**Macaca fascicularis NCL (Nucleolin)**

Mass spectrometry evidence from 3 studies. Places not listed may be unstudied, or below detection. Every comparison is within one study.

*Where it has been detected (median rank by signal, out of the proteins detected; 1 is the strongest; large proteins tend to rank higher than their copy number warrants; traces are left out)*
  liver [no. 620 of 4300 (1 study)]
  cerebral cortex [no. 1100 of 5300 (1 study)]
  spinal cord [no. 1200 of 5200 (1 study)]

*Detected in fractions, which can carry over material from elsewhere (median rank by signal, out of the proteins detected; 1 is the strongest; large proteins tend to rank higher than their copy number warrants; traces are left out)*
  cerebral cortex, synaptosomes [no. 800 of 7900 (1 study)]